# DPP9 (Dipeptidyl peptidase 9), Homo sapiens (entries 1 to 223 of 670)

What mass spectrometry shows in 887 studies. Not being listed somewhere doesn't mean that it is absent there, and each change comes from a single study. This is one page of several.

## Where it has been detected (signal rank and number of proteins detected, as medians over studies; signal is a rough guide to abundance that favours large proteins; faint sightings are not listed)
- giant cell tumor of bone cells [rank 570 of 7000 (1 study)]
- cervical squamous cell carcinoma cells [rank 590 of 6300 (1 study)]
- SNU-423 cells [rank 740 of 6600 (1 study)]
- urothelial cells [rank 870 of 7500 (1 study)]
- urothelial cells (Homo sapiens with BK polyomavirus) [rank 900 of 7500 (1 study)]
- MRC-5 cells (Homo sapiens with Simian adenovirus Y25 with Severe acute respiratory syndrome coronavirus 2) [rank 850 of 5900 (1 study)]
- LM2 cells [rank 980 of 7400 (1 study)]
- Hep3B2.1-7 cells [rank 930 of 6600 (1 study)]
- placenta barrier model [rank 970 of 7000 (1 study)]
- SNU-C5 cells (Homo sapiens with Escherichia coli) [rank 1200 of 9100 (1 study)]
- PSN1 cells [rank 1200 of 8900 (1 study)]
- HCCLM3 cells [rank 980 of 5800 (1 study)]
- SNU-C5 cells [rank 1200 of 8000 (1 study)]
- osteoblasts [rank 1100 of 7100 (1 study)]
- AsPC-1 cells [rank 830 of 4000 (3 studies, 760 to 1200)]
- NCI-H1975 cells [rank 980 of 5500 (2 studies, 890 to 1100)]
- pancreatic cancer cells [rank 1100 of 7000 (2 studies)]
- fibroblasts (Homo sapiens with Murine respirovirus) [rank 1100 of 7300 (1 study)]
- mammary epithelial and breast cancer cell lines [rank 900 of 4300 (1 study)]
- low-grade serous ovarian cancer cells [rank 820 of 3400 (1 study)]
- osteosarcoma cells [rank 1200 of 7100 (1 study)]
- BT-549 cells [rank 1200 of 7000 (3 studies, 1200 to 1600)]
- MDA-MB-231-LM2 cells [rank 1100 of 5600 (1 study)]
- SK-MEL-147 cells [rank 1300 of 8000 (1 study)]
- H1299 cells [rank 1300 of 7300 (3 studies, 1100 to 1600)]
- kidney tubular epithelial cells [rank 1400 of 9200 (1 study)]
- hTERT RPE-1 cells [rank 1300 of 7100 (3 studies, 1100 to 2300)]
- A-498 cells [rank 1300 of 7400 (1 study)]
- SW1990 cells [rank 1300 of 7000 (1 study)]
- SK-BR-3 cells [rank 1200 of 5600 (1 study)]
- mesangial cells [rank 1300 of 6800 (1 study)]
- THP-1 macrophages (Homo sapiens with Vaccinia virus) [rank 1400 of 7200 (1 study)]
- SKOV3-IP1 cells [rank 1300 of 6300 (1 study)]
- mesenchymal stem cells [rank 1400 of 6900 (2 studies, 1200 to 1500)]
- bronchial epithelial cells (Homo sapiens with Severe acute respiratory syndrome coronavirus 2) [rank 1200 of 5400 (1 study)]
- EA.hy926 cells [rank 1500 of 7900 (2 studies, 1100 to 1800)]
- U-87 MG cells [rank 1400 of 7400 (3 studies, 1100 to 2900)]
- NCI-H929 cells [rank 1500 of 8500 (1 study)]
- NCI-H1568 cells [rank 1400 of 7200 (1 study)]
- NALM-6 cells [rank 1500 of 8100 (1 study)]
- MIA PaCa-2 cells [rank 1300 of 5600 (8 studies, middle half 1200 to 1500)]
- DKFZ-BT40 cells [rank 1300 of 5600 (1 study)]
- myocardium [rank 1300 of 6000 (1 study)]
- fibroblasts (Homo sapiens with human cytomegalovirus) [rank 1400 of 6600 (1 study)]
- PC-3 cells [rank 1400 of 6400 (9 studies, middle half 1200 to 1600)]
- BT40 cells [rank 1200 of 4600 (1 study)]
- H1792 cells [rank 950 of 2900 (1 study)]
- limbal epithelial stem cells [rank 1100 of 4100 (1 study)]
- renal proximal tubular epithelial cells [rank 1500 of 7500 (1 study)]
- MRC-5 cells [rank 1200 of 4700 (2 studies, 970 to 1500)]
- LS1034 cells [rank 1600 of 7900 (1 study)]
- BLM cells [rank 1600 of 7700 (1 study)]
- KM12L4a cells [rank 1300 of 5600 (1 study)]
- HFFF2 cells (Homo sapiens with Human betaherpesvirus 5) [rank 1500 of 6800 (1 study)]
- N/TERT keratinocytes [rank 1200 of 4700 (1 study)]
- SK-MEL-28 cells [rank 1900 of 11000 (1 study)]
- bronchial epithelial cells (Homo sapiens with Severe acute respiratory syndrome-related coronavirus) [rank 1300 of 5400 (1 study)]
- OKF6/TERT1 cells [rank 1200 of 4100 (1 study)]
- MDA-MB-435 cells [rank 820 of 2000 (1 study)]
- choroid plexus organoids [rank 1500 of 6300 (1 study)]
- renal proximal tubular epithelial cells (Homo sapiens with BK polyomavirus) [rank 1600 of 7500 (1 study)]
- iPSC-derived microglia [rank 1500 of 6500 (3 studies, 670 to 1800)]
- BJ-5ta cells [rank 1500 of 6400 (1 study)]
- umbilical vein endothelial cells [rank 1400 of 5600 (4 studies, 890 to 1900)]
- GSC456 glioblastoma stem cells [rank 1600 of 7000 (1 study)]
- bone marrow stromal stem cells [rank 1200 of 3700 (1 study)]
- A549-ACE2 cells (Homo sapiens with Severe acute respiratory syndrome-related coronavirus) [rank 1400 of 5700 (1 study)]
- DU145 cells [rank 1500 of 6200 (2 studies, 1000 to 2000)]
- UT-7 cells [rank 1500 of 5900 (1 study)]
- lymphoma cell lines [rank 1900 of 9100 (1 study)]
- MCF7 and T47D cells [rank 1700 of 7400 (1 study)]
- bone marrow mesenchymal stem cells [rank 1500 of 5500 (2 studies, 830 to 2100)]
- HFFF-TERT fibroblasts (Homo sapiens with Vaccinia virus) [rank 1600 of 6900 (2 studies, 1400 to 1900)]
- LS180 cells [rank 2000 of 11000 (1 study)]
- cardiac organoids [rank 1600 of 6600 (1 study)]
- foreskin fibroblasts [rank 1700 of 7200 (1 study)]
- HMy2.C1R cells [rank 1700 of 7700 (1 study)]
- SCaBER cells [rank 1500 of 5400 (1 study)]
- HFFF-TERT fibroblasts [rank 1700 of 6900 (2 studies, 1400 to 1900)]
- T24 cells [rank 1500 of 5700 (3 studies, 1500 to 1600)]
- HaCaT cells (Homo sapiens with Human alphaherpesvirus 1) [rank 1500 of 5800 (1 study)]
- HLE-B3 cells [rank 1400 of 4600 (1 study)]
- HFFF2 cells [rank 1700 of 6700 (1 study)]
- OVCAR-8 cells [rank 1600 of 6300 (2 studies, 930 to 2300)]
- monocyte-derived mature dendritic cells (Homo sapiens with Human alphaherpesvirus 1) [rank 1300 of 3900 (1 study)]
- ABC-1 cells [rank 1200 of 3300 (1 study)]
- Panc 10.05 cells [rank 1500 of 5500 (1 study)]
- microglia [rank 1800 of 7200 (1 study)]
- ARPE-19 cells [rank 1700 of 6600 (2 studies, 1500 to 1900)]
- MNT-1 cells [rank 1600 of 5800 (2 studies, 920 to 2300)]
- GP2d cells [rank 1700 of 6200 (1 study)]
- Ewing sarcoma cells [rank 1800 of 7300 (1 study)]
- coronary artery smooth muscle cells [rank 1400 of 4000 (1 study)]
- monocyte-derived dendritic cells [rank 990 of 2100 (1 study)]
- 1321N1 cells [rank 2200 of 11000 (1 study)]
- mature monocyte-derived dendritic cells (Homo sapiens with human herpesvirus 1) [rank 1300 of 3800 (1 study)]
- cancer cell lines [rank 1800 of 6900 (2 studies, 1300 to 2400)]
- OPM-2 cells [rank 2000 of 8100 (1 study)]
- A549 cells (Homo sapiens with Influenza B virus) [rank 1600 of 5300 (1 study)]
- EOL-1 cells [rank 1700 of 5900 (1 study)]
- iPSC-derived retinal pigment epithelium [rank 1900 of 7600 (1 study)]
- Merkel cell carcinoma xenograft tumor (Homo sapiens with Mus musculus) [rank 2300 of 11000 (1 study)]
- MV4-11 cells [rank 1800 of 6300 (6 studies, 1400 to 2700)]
- H226 cells [rank 1200 of 3100 (1 study)]
- monocyte-derived mature dendritic cells [rank 1400 of 3900 (1 study)]
- dental pulp stem cells [rank 1500 of 4400 (1 study)]
- A549 cells (Homo sapiens with Simian adenovirus Y25 with Severe acute respiratory syndrome coronavirus 2) [rank 1800 of 6400 (1 study)]
- lung endothelial cells [rank 2100 of 8500 (1 study)]
- PC-3 and PC-3M cells [rank 1200 of 2600 (1 study)]
- HPAC cells [rank 1800 of 6100 (1 study)]
- mature monocyte-derived dendritic cells (Homo sapiens with human herpesvirus 2) [rank 1400 of 3800 (1 study)]
- cultured cancer cells [rank 2100 of 8300 (1 study)]
- MOLM-13 cells [rank 1700 of 5800 (3 studies, 1600 to 2200)]
- T-ALL cells [rank 2000 of 7500 (1 study)]
- organotypic epidermis [rank 1900 of 6700 (1 study)]
- MEL202 R625G-DEG cells [rank 2000 of 7900 (1 study)]
- keratinocytes [rank 1500 of 4100 (6 studies, 900 to 2900)]
- LX-2 cells [rank 1900 of 7300 (2 studies, 1500 to 2400)]
- bronchial epithelial cells [rank 1400 of 3700 (3 studies, 1100 to 2500)]
- JHOC-5 cells [rank 1900 of 6900 (2 studies, 500 to 3300)]
- U1 cells (Homo sapiens with Human immunodeficiency virus 1) [rank 1800 of 6400 (1 study)]
- kidney endothelial cells [rank 2100 of 8500 (1 study)]
- mature monocyte-derived dendritic cells [rank 1400 of 3800 (1 study)]
- NCI-H660 cells [rank 2300 of 9500 (1 study)]
- TIG-3 cells [rank 1900 of 6700 (1 study)]
- BxPC-3 cells [rank 1300 of 3300 (3 studies, 1300 to 1500)]
- tumor pericytes [rank 1700 of 5600 (1 study)]
- Flp-In 293 cells [rank 2000 of 7700 (1 study)]
- melanoma [rank 2000 of 7400 (2 studies, 1600 to 2400)]
- GAMG cells [rank 2000 of 7000 (2 studies, 1600 to 2300)]
- cardiac endothelial cells [rank 2200 of 8400 (1 study)]
- PNT1A cells [rank 1700 of 5300 (1 study)]
- HUVEC [rank 1900 of 6500 (5 studies, 1400 to 2600)]
- brain endothelial cells [rank 2200 of 8500 (1 study)]
- lung microvascular endothelial cells [rank 1600 of 4600 (1 study)]
- A549 cells (Homo sapiens with Influenza A virus) [rank 2000 of 7100 (4 studies, 1800 to 2800)]
- ES-2 cells [rank 1600 of 4800 (1 study)]
- liver spheroids [rank 1800 of 5900 (1 study)]
- SKM-1 cells [rank 1800 of 6000 (1 study)]
- CD8+ T cells [rank 1300 of 2900 (1 study)]
- NB1 cells [rank 2200 of 8300 (2 studies, 1400 to 3000)]
- monocyte-derived mature dendritic cells (Homo sapiens with Human alphaherpesvirus 2) [rank 1500 of 3900 (1 study)]
- UM-UC-3 cells [rank 1500 of 4100 (2 studies, 1100 to 1900)]
- MDA-MB-231 cells [rank 1600 of 4700 (34 studies, middle half 1400 to 1800)]
- RPTEC/TERT1 cells [rank 1500 of 4000 (1 study)]
- HT-29 cells [rank 2200 of 8300 (4 studies, 2100 to 2400)]
- SCC13 cells [rank 1600 of 4400 (1 study)]
- CD8+ CAR-T cells [rank 1900 of 6400 (1 study)]
- colorectal cancer organoids [rank 1900 of 6200 (3 studies, 1500 to 3300)]
- Hs 578T cells [rank 1800 of 5600 (2 studies, 1600 to 2000)]
- Panc-1 cells [rank 1900 of 6200 (6 studies, 1500 to 3100)]
- HaCaT cells [rank 2000 of 7100 (4 studies, 1500 to 2800)]
- pericytes [rank 2000 of 6500 (1 study)]
- SW1463 cells [rank 2300 of 8600 (1 study)]
- Tig120 fibroblasts [rank 1400 of 3500 (1 study)]
- A375 cells [rank 1900 of 6000 (13 studies, middle half 1700 to 2600)]
- DAOY cells [rank 1900 of 5900 (2 studies, 1700 to 2100)]
- PL-21 cells [rank 1900 of 5700 (1 study)]
- MCF10A cells [rank 2000 of 6400 (6 studies, 1300 to 2200)]
- NLF cells [rank 1500 of 3600 (1 study)]
- A549-ACE2 cells (Homo sapiens with Severe acute respiratory syndrome coronavirus 2) [rank 1900 of 5700 (3 studies, 1500 to 2700)]
- RD cells [rank 2200 of 7700 (2 studies, 1600 to 2800)]
- meibomian gland carcinoma cells [rank 1500 of 3800 (1 study)]
- fibroblasts [rank 2000 of 6800 (5 studies, 1100 to 4600)]
- blood outgrowth endothelial cells [rank 2300 of 8300 (1 study)]
- NBL-S cells [rank 1500 of 3900 (1 study)]
- monocyte-derived macrophages [rank 1900 of 5700 (6 studies, 1000 to 4000)]
- Huh7 cells (Homo sapiens with SARS coronavirus) [rank 2000 of 6500 (1 study)]
- RKO cells [rank 2000 of 6500 (6 studies, 1500 to 2200)]
- HEK293 Flp-In cells [rank 2300 of 8400 (1 study)]
- RC-K8 cells [rank 2200 of 7800 (1 study)]
- gingival fibroblasts (Homo sapiens with Human alphaherpesvirus 1) [rank 1800 of 5200 (1 study)]
- bladder cancer cell lines [rank 1800 of 4900 (1 study)]
- pancreatic stellate cells [rank 1600 of 4200 (1 study)]
- BT-474 cells [rank 1900 of 5800 (4 studies, 1300 to 2800)]
- liver endothelial cells [rank 2300 of 8400 (1 study)]
- Hs 766T cells [rank 1300 of 2700 (1 study)]
- JJN-3 cells [rank 2300 of 8400 (1 study)]
- heart left ventricle [rank 1900 of 5500 (3 studies, 1400 to 2300)]
- SiHa cells (Homo sapiens with Human papillomavirus type 16) [rank 1600 of 3900 (1 study)]
- RPE1 cells [rank 1600 of 3800 (4 studies, 860 to 1900)]
- skin-derived mast cells [rank 1600 of 4100 (1 study)]
- dermal fibroblasts [rank 1900 of 5700 (9 studies, middle half 1500 to 2100)]
- A431 cells [rank 2300 of 7900 (3 studies, 1500 to 5000)]
- blood platelets [rank 1600 of 3700 (2 studies, 1500 to 1600)]
- myoblasts [rank 1300 of 2700 (2 studies, 1100 to 1500)]
- NCI-H292 cells [rank 2000 of 6000 (1 study)]
- endothelial cells [rank 1700 of 4300 (1 study)]
- cancer-associated fibroblasts [rank 2100 of 6700 (2 studies, 1300 to 3000)]
- HFFF-TERT fibroblasts (Homo sapiens with Human betaherpesvirus 5) [rank 2200 of 7000 (2 studies, 1900 to 2400)]
- TEX cells [rank 2100 of 6800 (1 study)]
- 92-1 cells [rank 1400 of 2900 (1 study)]
- SUM159PT cells [rank 2000 of 5600 (5 studies, 1500 to 3000)]
- head and neck squamous cell carcinoma tumor [rank 2500 of 9200 (1 study)]
- SD-1 cells [rank 2000 of 5700 (1 study)]
- OCI-AML5 cells [rank 2000 of 5900 (1 study)]
- patient-derived glioblastoma cells [rank 1700 of 4100 (1 study)]
- Ishikawa cells [rank 2200 of 6800 (1 study)]
- THP-1 macrophages [rank 1900 of 4900 (7 studies, 1300 to 3500)]
- trophectoderm-like cells [rank 2500 of 8600 (1 study)]
- pleura [rank 2000 of 5500 (1 study)]
- pancreatic tumor [rank 2400 of 8200 (2 studies, 2100 to 2700)]
- luminal progenitor cells [rank 2000 of 5800 (1 study)]
- HFF-1 cells [rank 2000 of 5400 (3 studies, 1700 to 2300)]
- QH cells [rank 1600 of 3500 (1 study)]
- HFFF-TERT fibroblasts (Homo sapiens with human cytomegalovirus) [rank 2000 of 5800 (1 study)]
- glioma stem cells [rank 2300 of 7000 (3 studies, 1600 to 2400)]
- Huh1 cells [rank 2100 of 5900 (2 studies, 2000 to 2200)]
- EBC-1 cells [rank 2300 of 7100 (1 study)]
- NCI-H23 cells [rank 2000 of 5400 (2 studies, 980 to 3000)]
- cardiac fibroblasts [rank 1500 of 3200 (2 studies, 1400 to 1600)]
- HEK293 cells [rank 2300 of 6900 (35 studies, middle half 1900 to 3100)]
- HPDE cells [rank 1400 of 2500 (1 study)]
- cholangiocytes [rank 2400 of 7500 (1 study)]
- Huh7 cells [rank 2400 of 7500 (8 studies, middle half 2100 to 2800)]
- iPSC-derived macrophages [rank 1800 of 4500 (4 studies, 1300 to 3400)]
- SIG-M5 cells [rank 2100 of 5800 (1 study)]
- A549-ACE2 cells [rank 2100 of 5700 (3 studies, 1400 to 2700)]
- liver [rank 1900 of 4800 (16 studies, middle half 1600 to 2300)]
- KGN cells [rank 1900 of 4600 (2 studies, 1800 to 1900)]
- A549 cells [rank 2200 of 6500 (24 studies, middle half 1900 to 2500)]
- aortic endothelial cells [rank 2200 of 6100 (2 studies, 2000 to 2300)]
- RCC4 cells [rank 2200 of 6300 (1 study)]